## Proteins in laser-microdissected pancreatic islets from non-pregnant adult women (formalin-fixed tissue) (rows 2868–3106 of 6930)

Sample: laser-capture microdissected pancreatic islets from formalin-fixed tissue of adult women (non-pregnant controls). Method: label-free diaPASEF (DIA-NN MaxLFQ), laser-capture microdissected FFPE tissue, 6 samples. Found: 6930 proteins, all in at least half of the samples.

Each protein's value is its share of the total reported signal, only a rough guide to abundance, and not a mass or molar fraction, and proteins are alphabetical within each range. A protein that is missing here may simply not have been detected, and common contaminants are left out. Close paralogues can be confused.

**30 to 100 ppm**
gene	protein
ACE	Angiotensin-converting enzyme
ACSF3	Malonate--CoA ligase ACSF3, mitochondrial
ACYP1	Acylphosphatase-1
AGR2	Anterior gradient protein 2 homolog
AKAP12	A-kinase anchor protein 12
ALG13	UDP-N-acetylglucosamine transferase subunit ALG13
ALG6	Dolichyl pyrophosphate Man9GlcNAc2 alpha-1,3-glucosyltransferase
ALKBH5	RNA demethylase ALKBH5
ANK3	Ankyrin-3
APIP	Methylthioribulose-1-phosphate dehydratase
ARL6IP4	ADP-ribosylation factor-like protein 6-interacting protein 4
ARSL	Arylsulfatase L
ASCC3	Activating signal cointegrator 1 complex subunit 3
ASPSCR1	Tether containing UBX domain for GLUT4
ATP1B3	Sodium/potassium-transporting ATPase subunit beta-3
ATP2C1	Calcium-transporting ATPase type 2C member 1
ATPAF1	ATP synthase mitochondrial F1 complex assembly factor 1
AVL9	Late secretory pathway protein AVL9 homolog
BAG3	BAG family molecular chaperone regulator 3
BAZ1B	Tyrosine-protein kinase BAZ1B
BORCS6	BLOC-1-related complex subunit 6
BTN2A1	Butyrophilin subfamily 2 member A1
C19orf53	Leydig cell tumor 10 kDa protein homolog
C8orf82	UPF0598 protein C8orf82
C9orf78	Splicing factor C9orf78
CD14	Monocyte differentiation antigen CD14
CD82	CD82 antigen
CD93	Complement component C1q receptor
CERT1	Ceramide transfer protein
CFDP1	Craniofacial development protein 1
CGN	Cingulin
CHERP	Calcium homeostasis endoplasmic reticulum protein
CHMP2B	Charged multivesicular body protein 2b
CLDN3	Claudin-3
CLIC2	Chloride intracellular channel protein 2
CLPB	Mitochondrial disaggregase
CLPTM1	Putative lipid scramblase CLPTM1
CNNM3	Metal transporter CNNM3
CNPY3	Protein canopy homolog 3
COL12A1	Collagen alpha-1(XII) chain
COL5A2	Collagen alpha-2(V) chain
COQ6	Ubiquinone biosynthesis monooxygenase COQ6, mitochondrial
COX7A1	Cytochrome c oxidase subunit 7A1, mitochondrial
CPSF2	Cleavage and polyadenylation specificity factor subunit 2
CRNKL1	Crooked neck-like protein 1
CRTAP	Cartilage-associated protein
CSNK1D	Casein kinase I isoform delta
CWC15	Spliceosome-associated protein CWC15 homolog
CYBRD1	Plasma membrane ascorbate-dependent reductase CYBRD1
DCAF7	DDB1- and CUL4-associated factor 7
DCUN1D1	DCN1-like protein 1
DDA1	DET1- and DDB1-associated protein 1
DDX24	ATP-dependent RNA helicase DDX24
DDX39A	ATP-dependent RNA helicase DDX39A
DGUOK	Deoxyguanosine kinase, mitochondrial
DHX36	ATP-dependent DNA/RNA helicase DHX36
DNAJB6	DnaJ homolog subfamily B member 6
DNAJC13	DnaJ homolog subfamily C member 13
DOHH	Deoxyhypusine hydroxylase
DTNA	Dystrobrevin alpha
EIF2AK2	Interferon-induced, double-stranded RNA-activated protein kinase
EIF5B	Eukaryotic translation initiation factor 5B
ELAVL4	ELAV-like protein 4
EMC3	ER membrane protein complex subunit 3
EMG1	Ribosomal RNA small subunit methyltransferase NEP1
EPB41	Protein 4.1
EPB41L4B	Band 4.1-like protein 4B
ERC1	ELKS/Rab6-interacting/CAST family member 1
EXOC8	Exocyst complex component 8
FAM114A2	Protein FAM114A2
FAM120B	Constitutive coactivator of peroxisome proliferator-activated receptor gamma
FARP1	FERM, ARHGEF and pleckstrin domain-containing protein 1
FBLN1	Fibulin-1
FGG	Fibrinogen gamma chain
FHIT	Bis(5'-adenosyl)-triphosphatase
FNDC3A	Fibronectin type-III domain-containing protein 3A
FYCO1	FYVE and coiled-coil domain-containing protein 1
GADD45GIP1	Large ribosomal subunit protein mL64
GAK	Cyclin-G-associated kinase
GGT7	Glutathione hydrolase 7
GIT1	ARF GTPase-activating protein GIT1
GK	Glycerol kinase
GNPDA2	Glucosamine-6-phosphate deaminase 2
GPALPP1	GPALPP motifs-containing protein 1
GSTZ1	Maleylacetoacetate isomerase
GUK1	Guanylate kinase
HABP4	Intracellular hyaluronan-binding protein 4
HKDC1	Hexokinase HKDC1
HMGN4	High mobility group nucleosome-binding domain-containing protein 4
HMOX2	Heme oxygenase 2
IDI1	Isopentenyl-diphosphate Delta-isomerase 1
IGKV3D-11/IGKV3-11	Immunoglobulin kappa variable 3D-11
ITGA6	Integrin alpha-6
ITGB4	Integrin beta-4
ITPA	Inosine triphosphate pyrophosphatase
IWS1	Protein IWS1 homolog
JAK1	Tyrosine-protein kinase JAK1
KDM1A	Lysine-specific histone demethylase 1A
KIFBP	KIF-binding protein
KRTCAP2	Dolichyl-diphosphooligosaccharide--protein glycosyltransferase subunit KCP2
LANCL2	LanC-like protein 2
LGI3	Leucine-rich repeat LGI family member 3
LSM7	U6 snRNA-associated Sm-like protein LSm7
MAN1A2	Mannosyl-oligosaccharide 1,2-alpha-mannosidase IB
MAP2K2	Dual specificity mitogen-activated protein kinase kinase 2
MAPK14	Mitogen-activated protein kinase 14
MBLAC2	Acyl-coenzyme A thioesterase MBLAC2
MCAM	Cell surface glycoprotein MUC18
MCFD2	Multiple coagulation factor deficiency protein 2
MFN1	Mitofusin-1
MMGT1	ER membrane protein complex subunit 5
MPI	Mannose-6-phosphate isomerase
MRPS18B	Small ribosomal subunit protein mS40
MTMR7	Phosphatidylinositol-3-phosphate phosphatase MTMR7
MYL1	Myosin light chain 1/3, skeletal muscle isoform
NADSYN1	Glutamine-dependent NAD(+) synthetase
NAGLU	Alpha-N-acetylglucosaminidase
NBAS	NBAS subunit of NRZ tethering complex
NBN	Nibrin
NCAM1	Neural cell adhesion molecule 1
NCDN	Neurochondrin
NCKIPSD	NCK-interacting protein with SH3 domain
NDUFAF3	NADH dehydrogenase [ubiquinone] 1 alpha subcomplex assembly factor 3
NDUFB5	NADH dehydrogenase [ubiquinone] 1 beta subcomplex subunit 5, mitochondrial
NEBL	Nebulette
NECAP2	Adaptin ear-binding coat-associated protein 2
NEDD4L	E3 ubiquitin-protein ligase NEDD4-like
NELFB	Negative elongation factor B
NEMF	Ribosome quality control complex subunit NEMF
NFASC	Neurofascin
NFKB1	Nuclear factor NF-kappa-B p105 subunit
NFYB	Nuclear transcription factor Y subunit beta
NPM2	Nucleoplasmin-2
NRM	Nurim
NUDCD2	NudC domain-containing protein 2
NUDT14	Uridine diphosphate glucose pyrophosphatase NUDT14
NUP205	Nuclear pore complex protein Nup205
NUP85	Nuclear pore complex protein Nup85
NXF1	Nuclear RNA export factor 1
NXN	Nucleoredoxin
OGA	Protein O-GlcNAcase
ORMDL3/ORMDL1	ORM1-like protein 3
P4HTM	Transmembrane prolyl 4-hydroxylase
PARP9	Protein mono-ADP-ribosyltransferase PARP9
PARVB	Beta-parvin
PCDH1	Protocadherin-1
PCLO	Protein piccolo
PDK4	[Pyruvate dehydrogenase (acetyl-transferring)] kinase isozyme 4, mitochondrial
PDLIM2	PDZ and LIM domain protein 2
PDP1	[Pyruvate dehydrogenase [acetyl-transferring]]-phosphatase 1, mitochondrial
PDS5B	Sister chromatid cohesion protein PDS5 homolog B
PDZD8	PDZ domain-containing protein 8
PEA15	Astrocytic phosphoprotein PEA-15
PES1	Pescadillo homolog
PEX11B	Peroxisomal membrane protein 11B
PGGT1B	Geranylgeranyl transferase type-1 subunit beta
PHKA2	Phosphorylase b kinase regulatory subunit alpha, liver isoform
PI4K2A	Phosphatidylinositol 4-kinase type 2-alpha
PIGK	GPI-anchor transamidase
PIR	Pirin
PM20D2	Xaa-Arg dipeptidase
PNPLA8	Calcium-independent phospholipase A2-gamma
POLDIP3	Polymerase delta-interacting protein 3
PPOX	Protoporphyrinogen oxidase
PPP1R12C	Protein phosphatase 1 regulatory subunit 12C
PPP2R5D	Serine/threonine-protein phosphatase 2A 56 kDa regulatory subunit delta isoform
PPP2R5E	Serine/threonine-protein phosphatase 2A 56 kDa regulatory subunit epsilon isoform
PROCR	Endothelial protein C receptor
PRPF3	U4/U6 small nuclear ribonucleoprotein Prp3
PRRC2A	Protein PRRC2A
PSPH	Phosphoserine phosphatase
PTDSS1	Phosphatidylserine synthase 1
PTER	N-acetyltaurine hydrolase
PUM1	Pumilio homolog 1
PUS1	Pseudouridylate synthase 1 homolog
Q6ZSR9	Uncharacterized protein FLJ45252
RBFOX2/RBFOX1	RNA binding protein fox-1 homolog 2
REG3G	Regenerating islet-derived protein 3-gamma
RELN	Reelin
RGN	Regucalcin
RNF20	E3 ubiquitin-protein ligase BRE1A
RRN3	RNA polymerase I-specific transcription initiation factor RRN3
RRP12	RRP12-like protein
RUFY2	RUN and FYVE domain-containing protein 2
RUFY3	Protein RUFY3
SCAF8	SR-related and CTD-associated factor 8
SCOC	Short coiled-coil protein
SCYL1	N-terminal kinase-like protein
SERPING1	Plasma protease C1 inhibitor
SIRT3	NAD-dependent protein deacetylase sirtuin-3, mitochondrial
SLC12A9	Solute carrier family 12 member 9
SLC18A2	Synaptic vesicular amine transporter
SLC29A1	Equilibrative nucleoside transporter 1
SMARCE1	SWI/SNF-related matrix-associated actin-dependent regulator of chromatin subfamily E member 1
SPINT1	Kunitz-type protease inhibitor 1
SQSTM1	Sequestosome-1
STAG2	Cohesin subunit SA-2
STAU1	Double-stranded RNA-binding protein Staufen homolog 1
STK25	Serine/threonine-protein kinase 25
STK3	Serine/threonine-protein kinase 3
STX16	Syntaxin-16
SYNGR1	Synaptogyrin-1
SYT13	Synaptotagmin-13
SYVN1	E3 ubiquitin-protein ligase synoviolin
TBC1D23	TBC1 domain family member 23
TCAF1	TRPM8 channel-associated factor 1
THBS1	Thrombospondin-1
TIA1	Cytotoxic granule associated RNA binding protein TIA1
TIMM44	Mitochondrial import inner membrane translocase subunit TIM44
TMA7	Translation machinery-associated protein 7
TMEM17	Transmembrane protein 17
TMEM245	Transmembrane protein 245
TMPPE	Transmembrane protein with metallophosphoesterase domain
TNS3	Tensin-3
TOMM40	Mitochondrial import receptor subunit TOM40 homolog
TOMM5	Mitochondrial import receptor subunit TOM5 homolog
TRIM46	Tripartite motif-containing protein 46
TRIR	Telomerase RNA component interacting RNase
TWF2	Twinfilin-2
UBE2Q1	Ubiquitin-conjugating enzyme E2 Q1
UBE4A	Ubiquitin conjugation factor E4 A
UBQLN2	Ubiquilin-2
USP11	Ubiquitin carboxyl-terminal hydrolase 11
USP8	Ubiquitin carboxyl-terminal hydrolase 8
UXT	Protein UXT
VKORC1L1	Vitamin K epoxide reductase complex subunit 1-like protein 1
VPS35L	VPS35 endosomal protein-sorting factor-like
VPS51	Vacuolar protein sorting-associated protein 51 homolog
WDR11	WD repeat-containing protein 11
WDR43	WD repeat-containing protein 43
WDR81	WD repeat-containing protein 81
XPC	DNA repair protein complementing XP-C cells
XPOT	Exportin-T
YIPF5	Protein YIPF5
ZC3H15	Zinc finger CCCH domain-containing protein 15
ZNF512	Zinc finger protein 512
ZNF638	Zinc finger protein 638
ZNRD2	Protein ZNRD2
ZYX	Zyxin